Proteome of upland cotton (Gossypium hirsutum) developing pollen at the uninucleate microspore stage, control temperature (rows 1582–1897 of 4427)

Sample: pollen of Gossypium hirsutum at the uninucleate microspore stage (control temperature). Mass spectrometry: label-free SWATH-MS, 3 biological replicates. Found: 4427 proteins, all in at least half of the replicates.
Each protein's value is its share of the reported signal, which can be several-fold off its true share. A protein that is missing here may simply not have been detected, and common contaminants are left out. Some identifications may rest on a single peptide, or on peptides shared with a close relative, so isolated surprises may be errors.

UBX domain-containing protein (LOC107959976): 67 ppm; Transcription initiation factor TFIID subunit 10 (LOC107937933): 67 ppm; Superoxide dismutase [Cu-Zn] (LOC107937143): 66 ppm; phosphoglycerate mutase (2,3-diphosphoglycerate-dependent) (LOC107957731): 66 ppm; Small ribosomal subunit protein bS18c (LOC107937026): 66 ppm; 60S ribosomal protein L13a-4 (LOC107942921): 66 ppm; A0A1U8KIE1: 66 ppm; NifU-like protein 4, mitochondrial (LOC107904186): 66 ppm; aminocyclopropanecarboxylate oxidase (LOC107952577): 66 ppm; Proteasome subunit alpha type (LOC107897671): 66 ppm; A0A1U8MSU2: 66 ppm; Profilin (LOC107962708): 66 ppm; Ubiquitin-like protein 5 (LOC107942500): 66 ppm; U1 small nuclear ribonucleoprotein A-like (LOC107946067): 66 ppm; Protein TOC75-3, chloroplastic (LOC107942449): 66 ppm; A0A1U8NDR5: 66 ppm; Alpha-galactosidase (LOC107909719): 66 ppm; Aspartic proteinase NANA, chloroplast (LOC107912459): 66 ppm; Glutelin type-D 1 (LOC107950292): 66 ppm; DJ-1 protein homolog E-like (LOC107924119): 66 ppm.
Glycine-rich RNA-binding protein RZ1A (LOC107946517): 65 ppm; V-type proton ATPase subunit (LOC107955546): 65 ppm; Chaperone protein ClpC1, chloroplastic (LOC107886209): 65 ppm; Thiosulfate sulfurtransferase 18 isoform X2 (LOC107924040): 65 ppm; dihydroxy-acid dehydratase (LOC107957083): 65 ppm; Protein ABCI7, chloroplastic (LOC107933579): 65 ppm; Pyruvate kinase (LOC107897689): 65 ppm; A0A1U8PHU5: 65 ppm; S-adenosylmethionine synthase (LOC107931243): 64 ppm; Aspartyl protease AED3 (LOC107951411): 64 ppm; ATP synthase subunit delta', mitochondrial (LOC107916081): 64 ppm; LOW QUALITY PROTEIN: polyadenylate-binding protein-interacting protein 12 (LOC107933510): 64 ppm; Brefeldin A-inhibited guanine nucleotide-exchange protein 5 (LOC107958811): 64 ppm; Xylose isomerase (LOC107904426): 64 ppm; Purple acid phosphatase (LOC107962579): 64 ppm; NPC intracellular cholesterol transporter 1 (LOC107917961): 64 ppm; Proline iminopeptidase (LOC107911498): 64 ppm; Carboxypeptidase (LOC107929677): 63 ppm; ADP-glucose phosphorylase (LOC107933820): 63 ppm; aspartate-semialdehyde dehydrogenase (LOC107913502): 63 ppm.
NEDD8-activating enzyme E1 catalytic subunit (LOC107941834): 63 ppm; A0A1U8IQH7: 63 ppm; 60S acidic ribosomal protein P2A (LOC107908706): 63 ppm; AP-4 complex subunit mu (LOC107957817): 63 ppm; 17.3 kDa class I heat shock protein-like (LMWHSP7): 63 ppm; Thioredoxin H-type (LOC107913035): 63 ppm; 17.1 kDa class II heat shock protein (LOC107953900): 63 ppm; A0A1U8LIZ9: 63 ppm; K(+) efflux antiporter 2, chloroplastic (LOC107934307): 63 ppm; Coiled-coil-helix-coiled-coil-helix domain-containing protein 10, mitochondrial isoform X1 (LOC107942388): 63 ppm; Uncharacterized protein (LOC107906763): 63 ppm; Uridine 5'-monophosphate synthase (LOC107895284): 63 ppm; NifU-like protein 4, mitochondrial (LOC107904366): 63 ppm; A0A1U8IF92: 63 ppm; Outer envelope pore protein 16-3, chloroplastic/mitochondrial (LOC107922523): 63 ppm; GDP-mannose 3,5-epimerase 2 (LOC107936906): 63 ppm; DNA-binding protein DDB_G0278111 isoform X3 (LOC107935878): 63 ppm; 3-isopropylmalate dehydrogenase (LOC107914151): 63 ppm; Monothiol glutaredoxin-S15, mitochondrial (LOC107914251): 63 ppm; Fasciclin-like arabinogalactan protein 21 (LOC107901753): 63 ppm.
Guanine nucleotide-binding protein subunit beta-like protein (LOC107899050): 63 ppm; Methionine aminopeptidase 2 (LOC107897851): 62 ppm; Mavicyanin (LOC107918701): 62 ppm; non-specific serine/threonine protein kinase (SnRK1alpha): 62 ppm; 4-hydroxy-tetrahydrodipicolinate reductase (LOC107954798): 62 ppm; glutamate-1-semialdehyde 2,1-aminomutase (LOC107949601): 62 ppm; Hypoxanthine phosphoribosyltransferase (LOC107901760): 62 ppm; Secoisolariciresinol dehydrogenase (LOC107925529): 62 ppm; 4-coumarate--CoA ligase 2-like (4CL1): 62 ppm; L-lactate dehydrogenase (LOC107942082): 62 ppm; Mitochondrial import inner membrane translocase subunit (LOC107886009): 62 ppm; Importin subunit alpha (LOC107936134): 62 ppm; Villin-3 (LOC107944032): 62 ppm; 5'-deoxynucleotidase (LOC107920365): 62 ppm; 14-3-3-like protein GF14 iota (LOC107896576): 62 ppm; UDP-glucose iridoid glucosyltransferase (LOC107960024): 62 ppm; Malate dehydrogenase (LOC107936241): 62 ppm; Delta-1-pyrroline-5-carboxylate dehydrogenase 12A1, mitochondrial (LOC107886127): 62 ppm; LOW QUALITY PROTEIN: developmentally-regulated G-protein 3 (LOC107911653): 62 ppm; ribose-5-phosphate isomerase (LOC107898141): 62 ppm.
Epidermal growth factor receptor substrate 15 (LOC107945243): 62 ppm; A0A1U8P4R8: 62 ppm; Large ribosomal subunit protein uL14c (rpl14): 62 ppm; Fatty-acid-binding protein 1 (LOC107936510): 62 ppm; mRNA-decapping enzyme-like protein isoform X2 (LOC107949044): 61 ppm; DUF6817 domain-containing protein (LOC107920535): 61 ppm; Naringenin,2-oxoglutarate 3-dioxygenase (LOC107912992): 61 ppm; A0A1U8N438: 61 ppm; A0A1U8PJK4: 61 ppm; COP9 signalosome complex subunit 4 (LOC107910166): 61 ppm; RAN GTPase-activating protein 1 (LOC107914639): 61 ppm; rRNA 2'-O-methyltransferase fibrillarin 1 (LOC107917830): 61 ppm; Pyruvate kinase (LOC107924635): 61 ppm; A0A1U8KD24: 61 ppm; Uncharacterized protein At1g03900 isoform X2 (LOC107924242): 61 ppm; Rho GDP-dissociation inhibitor 1 (LOC107956619): 61 ppm; A0A1U8M832: 61 ppm; Ras-related protein RABB1c (LOC107905740): 61 ppm; Mitochondrial dicarboxylate/tricarboxylate transporter DTC (LOC107927132): 61 ppm; ATPase GET3A (LOC107900913): 61 ppm.
Translocon-associated protein subunit beta (LOC107948528): 60 ppm; A0A1U8M0W3: 60 ppm; Glycolipid transfer protein 1 (LOC107936253): 60 ppm; Rubisco LSMT substrate-binding domain-containing protein (LOC107899701): 60 ppm; Thiol protease aleurain (LOC107907097): 60 ppm; A0A1U8JGV1: 60 ppm; Universal stress protein PHOS34 (LOC107891918): 60 ppm; Profilin (LOC107901159): 60 ppm; Probable carboxylesterase SOBER1-like (LOC107905901): 60 ppm; Alanine--tRNA ligase (LOC107886828): 60 ppm; Sedoheptulose-1,7-bisphosphatase, chloroplastic (LOC107951495): 60 ppm; A0A1U8MT87: 60 ppm; Thioredoxin H2 (LOC107892347): 59 ppm; acid phosphatase (LOC107943984): 59 ppm; Stem-specific protein TSJT1 (LOC107888871): 59 ppm; OVARIAN TUMOR DOMAIN-containing deubiquitinating enzyme 5 (LOC107947944): 59 ppm; NADH dehydrogenase [ubiquinone] iron-sulfur protein 2 (nad7): 59 ppm; PHD finger-like domain-containing protein 5A (LOC107891610): 59 ppm; Uncharacterized protein At5g39570 (LOC107943485): 59 ppm; THO complex subunit 4D (LOC107922579): 59 ppm.
A0A1U8MHT2: 59 ppm; Ran-binding protein 1 homolog a (LOC107958543): 59 ppm; Peamaclein (LOC107958169): 58 ppm; UDP-glycosyltransferase 92A1 isoform X1 (LOC107938717): 58 ppm; A0A1U8HR16: 58 ppm; Heat shock 70 kDa protein 15 (LOC107889126): 58 ppm; DNA damage-binding protein 1a (LOC107938502): 58 ppm; A0A1U8M168: 58 ppm; Neutral ceramidase (LOC107905649): 58 ppm; Xylulose kinase (LOC107905188): 58 ppm; 26S proteasome non-ATPase regulatory subunit 14 homolog (LOC107940325): 58 ppm; 40S ribosomal protein S6 (LOC107949142): 58 ppm; 3-deoxy-8-phosphooctulonate synthase (LOC107919019): 58 ppm; Indole-3-acetic acid-amido synthetase GH3.6 (LOC107918077): 58 ppm; ER membrane protein complex subunit 2 (LOC107894762): 58 ppm; Eukaryotic translation initiation factor (LOC107942481): 58 ppm; Eukaryotic translation initiation factor 4B3 (LOC107945045): 58 ppm; Coatomer subunit alpha (LOC107908815): 58 ppm; BAHD acyltransferase DCR isoform X1 (LOC107917823): 58 ppm; Beta-galactosidase (LOC107906729): 58 ppm.
mannan endo-1,4-beta-mannosidase (LOC107912288): 58 ppm; Sulfurtransferase (LOC107895128): 58 ppm; A0A1U8KYQ0: 58 ppm; Cytochrome b-c1 complex subunit 6 (LOC107936989): 58 ppm; DNA-directed RNA polymerase subunit (LOC107936094): 57 ppm; Peptidyl-prolyl cis-trans isomerase (LOC107924349): 57 ppm; Transducin/WD40 repeat-like superfamily protein (LOC107914162): 57 ppm; A0A1U8LRP9: 57 ppm; A0A1U8PLK4: 57 ppm; Uncharacterized protein LOC107962310 (LOC107962310): 57 ppm; Zerumbone synthase (LOC107934860): 57 ppm; Lipase (LOC107954708): 57 ppm; LOW QUALITY PROTEIN: probable aldo-keto reductase 1 (LOC107943991): 57 ppm; Ubiquitin fusion degradation protein 1 homolog isoform X1 (LOC107902026): 57 ppm; Methylesterase 10 (LOC107911992): 57 ppm; Uncharacterized protein (LOC107916390): 57 ppm; Elongation factor 1-alpha (EF1A2): 57 ppm; Mitochondrial outer membrane protein porin of 34 kDa (LOC107955544): 57 ppm; 14-3-3 protein 7 (LOC107901460): 57 ppm; Signal recognition particle 9 kDa protein (LOC107936478): 57 ppm.
Heat shock cognate 70 kDa protein (LOC107891043): 57 ppm; Cytochrome P450 CYP736A12 (LOC107892025): 57 ppm; Uncharacterized protein At4g28440 (LOC107905806): 57 ppm; Probable carboxylesterase 18 (LOC107914459): 56 ppm; phosphoribosylaminoimidazole carboxylase (LOC107949056): 56 ppm; Small ribosomal subunit protein cS22 (LOC107959531): 56 ppm; A0A1U8KEC7: 56 ppm; NAD(P)H dehydrogenase (quinone) (LOC107940870): 56 ppm; AT-rich interactive domain-containing protein 6 isoform X2 (LOC107949225): 56 ppm; Ran-binding protein 1 homolog a (LOC107936067): 56 ppm; Polyadenylate-binding protein (LOC107908893): 56 ppm; Septum site-determining protein minD homolog, chloroplastic (LOC107917857): 56 ppm; Protein LUTEIN DEFICIENT 5, chloroplastic (LOC107912958): 56 ppm; Heat shock factor-binding protein (LOC107926855): 56 ppm; A0A1U8MRN1: 56 ppm; Probable eukaryotic translation initiation factor 5-1 (LOC107925917): 56 ppm; Sterol carrier protein 2 (LOC107905565): 56 ppm; TBC1 domain family member 8B (LOC107934195): 56 ppm; Beta-galactosidase (LOC107959265): 56 ppm; Guanine nucleotide-binding protein subunit beta-like protein (LOC107953320): 56 ppm.
COP9 signalosome complex subunit 6 (LOC107920323): 56 ppm; A0A1U8P622: 56 ppm; Chloroplastic group IIB intron splicing facilitator CRS2-B, chloroplastic (LOC107955282): 55 ppm; Signal peptidase complex subunit 2 (LOC107951445): 55 ppm; Trafficking protein particle complex subunit 2 (LOC107951349): 55 ppm; Glucose-1-phosphate adenylyltransferase (LOC107944132): 55 ppm; TRAF-type domain-containing protein (LOC107934781): 55 ppm; Uncharacterized protein (LOC107912303): 55 ppm; Purple acid phosphatase (LOC107920036): 55 ppm; protein disulfide-isomerase (LOC107917919): 55 ppm; Pyruvate kinase (LOC107905348): 55 ppm; Translocon-associated protein subunit alpha (LOC107949083): 55 ppm; 40S ribosomal protein S11 (LOC107950790): 55 ppm; Binding partner of ACD11 1 (LOC107950550): 55 ppm; protein-serine/threonine phosphatase (LOC107947254): 55 ppm; ATP-dependent 6-phosphofructokinase (LOC107949993): 55 ppm; Glucose-6-phosphate 1-dehydrogenase (LOC107933096): 55 ppm; 6-phosphogluconate dehydrogenase, decarboxylating (LOC107915537): 55 ppm; A0A1U8N003: 55 ppm; Uncharacterized protein (LOC107959519): 55 ppm.
Yippee domain-containing protein (LOC107937305): 54 ppm; 3-isopropylmalate dehydratase large subunit, chloroplastic (LOC107929168): 54 ppm; V-type proton ATPase subunit H (LOC107940252): 54 ppm; A0A1U8JR31: 54 ppm; Heat shock protein 90-5, chloroplastic isoform X1 (LOC107887391): 54 ppm; NADH dehydrogenase [ubiquinone] 1 alpha subcomplex subunit 13 (LOC107914876): 54 ppm; Proteasome subunit beta (LOC107926569): 54 ppm; Protein AGENET DOMAIN (AGD)-CONTAINING P1 (LOC107887968): 54 ppm; SNF1-related protein kinase regulatory subunit gamma-1 (LOC107941973): 54 ppm; Probable aldo-keto reductase 1 (LOC107894797): 54 ppm; Protein CLP1 homolog (LOC107959817): 54 ppm; RNA helicase (LOC107927254): 54 ppm; Malonyl CoA-acyl carrier protein transacylase (LOC107927148): 54 ppm; Late embryogenesis abundant protein 47 (LOC107904295): 54 ppm; L-ascorbate peroxidase (LOC107922467): 54 ppm; Pre-mRNA-splicing factor SPF27 homolog isoform X2 (LOC107902058): 54 ppm; RGG repeats nuclear RNA binding protein A (LOC107929374): 54 ppm; Serine-threonine kinase receptor-associated protein (LOC107907437): 54 ppm; Importin subunit alpha (LOC107888328): 54 ppm; Ubiquitin domain-containing protein DSK2b (LOC107939403): 54 ppm.
Deoxyuridine 5'-triphosphate nucleotidohydrolase (LOC107960408): 54 ppm; TOM1-like protein 1 (LOC107920152): 54 ppm; Hypersensitive-induced response protein 1 (LOC107920014): 54 ppm; GDSL esterase/lipase At5g45920 (LOC107924924): 54 ppm; anthranilate synthase (LOC107918099): 54 ppm; LOW QUALITY PROTEIN: nuclear pore complex protein NUP98A (LOC107947034): 54 ppm; Uncharacterized protein isoform X2 (LOC107923920): 54 ppm; C-factor (LOC107910667): 53 ppm; Far upstream element-binding protein 2 (LOC107939038): 53 ppm; DNA-directed RNA polymerases I and III subunit RPAC1 (LOC107922651): 53 ppm; A0A1U8LQ20: 53 ppm; Aldehyde dehydrogenase (LOC107917888): 53 ppm; AT-hook motif nuclear-localized protein (AT1): 53 ppm; Mitochondrial Rho GTPase (LOC107914565): 53 ppm; Ureidoglycolate hydrolase (LOC107888887): 53 ppm; Dirigent protein (LOC107904328): 53 ppm; Glutamyl-tRNA(Gln) amidotransferase subunit C, chloroplastic/mitochondrial (LOC107929855): 53 ppm; Guanine nucleotide-binding protein subunit beta-like protein (LOC107931035): 53 ppm; Mitochondrial import inner membrane translocase subunit TIM23-2 (LOC107916399): 53 ppm; Transcription factor Pur-alpha 1 (LOC107907528): 53 ppm.
Agmatine deiminase isoform X1 (LOC107926587): 53 ppm; GBF-interacting protein 1-like (LOC107935907): 53 ppm; Co-chaperone protein p23 (LOC107957705): 53 ppm; KH domain-containing protein At4g18375 isoform X2 (LOC107891745): 53 ppm; Probable ADP-ribosylation factor GTPase-activating protein AGD8 (LOC107939765): 53 ppm; 3-oxoacyl-[acyl-carrier-protein] synthase I, chloroplastic (LOC107961795): 52 ppm; Single-stranded DNA-binding protein (LOC107953645): 52 ppm; Hydroxymethylglutaryl-CoA synthase (LOC107963679): 52 ppm; 60S ribosomal protein L36 (LOC107917778): 52 ppm; A0A1U8MII5: 52 ppm; Calcium-transporting ATPase (LOC107914343): 52 ppm; Paired amphipathic helix protein Sin3-like 2 isoform X1 (LOC107893023): 52 ppm; Eukaryotic translation initiation factor 4G isoform X2 (LOC107945584): 52 ppm; Ras-related protein RABD1 (LOC107945199): 52 ppm; Outer envelope protein 80, chloroplastic (LOC107906722): 52 ppm; A0A1U8MQK7: 52 ppm; Plant intracellular Ras-group-related LRR protein 9 (LOC107933506): 52 ppm; Protein TIC110, chloroplastic (LOC107935075): 52 ppm; Red chlorophyll catabolite reductase, chloroplastic isoform X1 (LOC107897716): 52 ppm; 60S acidic ribosomal protein P2B (LOC107932513): 52 ppm.
A0A1U8KP81: 52 ppm; Probable nucleolar protein 5-2 (LOC107933838): 52 ppm; A0A1U8KD36: 52 ppm; Uncharacterized protein isoform X1 (LOC107917767): 51 ppm; Signal recognition particle receptor subunit alpha-like (LOC107953791): 51 ppm; Large ribosomal subunit protein eL22 (LOC107927224): 51 ppm; Histone H2A (LOC107894206): 51 ppm; Small ribosomal subunit protein mS35 mitochondrial conserved domain-containing protein (LOC107920764): 51 ppm; DUF7081 domain-containing protein (LOC107929117): 51 ppm; Serine/threonine-protein phosphatase 2A 65 kDa regulatory subunit A beta isoform (LOC107923904): 51 ppm; Calmodulin (LOC107940778): 51 ppm; Protein EMSY-LIKE 1 (LOC107948276): 51 ppm; Polyadenylate-binding protein RBP45C (LOC107917799): 51 ppm; Protein OSB3, chloroplastic/mitochondrial (LOC107898675): 51 ppm; Phospho-2-dehydro-3-deoxyheptonate aldolase (LOC107920180): 51 ppm; Large proline-rich protein BAG6 isoform X1 (LOC107957621): 51 ppm; A0A1U8JTI4: 51 ppm; Cyanate hydratase (LOC107928988): 51 ppm; Non-specific lipid-transfer protein (LTP3L): 51 ppm; (S)-ureidoglycine aminohydrolase cupin domain-containing protein (LOC107928242): 51 ppm.
Berberine bridge enzyme-like 21 (LOC107925128): 51 ppm; Agglutinin domain-containing protein (LOC107927409): 50 ppm; Autophagy-related protein 3 (LOC107900819): 50 ppm; LOW QUALITY PROTEIN: bifunctional monothiol glutaredoxin-S16, chloroplastic (LOC107890951): 50 ppm; Bifunctional dihydrofolate reductase-thymidylate synthase (LOC107928896): 50 ppm; Uridine kinase (LOC107888854): 50 ppm; T-complex protein 1 subunit alpha (LOC107896765): 50 ppm; Probable cytosolic iron-sulfur protein assembly protein CIAO1 homolog (LOC107928223): 50 ppm; WD repeat-containing protein VIP3 (LOC107929849): 50 ppm; Histone H2A (LOC107932490): 50 ppm; phosphoglycerate mutase (2,3-diphosphoglycerate-dependent) (LOC107962433): 50 ppm; SNAP25 homologous protein SNAP30 (LOC107918987): 50 ppm; Lipoxygenase (LOC107928543): 50 ppm; Protein NETWORKED 2D (LOC107915336): 50 ppm; Protein LURP-one-related 10 (LOC107888145): 50 ppm; V-type proton ATPase subunit a (LOC107920034): 50 ppm; Thioredoxin-like protein CITRX, chloroplastic (LOC107915285): 50 ppm; A0A1U8JUA1: 50 ppm; pyridoxal 5'-phosphate synthase (glutamine hydrolyzing) (LOC107958060): 50 ppm; ditrans,polycis-polyprenyl diphosphate synthase [(2E,6E)-farnesyldiphosphate specific] (LOC107894190): 50 ppm.
Eukaryotic translation initiation factor 3 subunit A (LOC107899069): 50 ppm; phosphoenolpyruvate carboxykinase (ATP) (LOC107935259): 50 ppm; anthranilate synthase (LOC107960094): 50 ppm; UPF0051 protein ABCI8, chloroplastic (LOC107958263): 50 ppm; Coatomer subunit alpha (LOC107949095): 49 ppm; Huntingtin-interacting protein K (LOC107938668): 49 ppm; A0A1U8NTM9: 49 ppm; Oxalate--CoA ligase (LOC107936698): 49 ppm; Glyceraldehyde-3-phosphate dehydrogenase (LOC107924606): 49 ppm; DUF7725 domain-containing protein (LOC107929567): 49 ppm; DUF4057 domain-containing protein (LOC107911639): 49 ppm; A0A1U8LGK2: 49 ppm; Carboxypeptidase (LOC107899384): 49 ppm; RNA helicase (LOC107891725): 49 ppm; Actin-like (LOC107943635): 49 ppm; Dynamin-related protein 1C (LOC107922262): 49 ppm.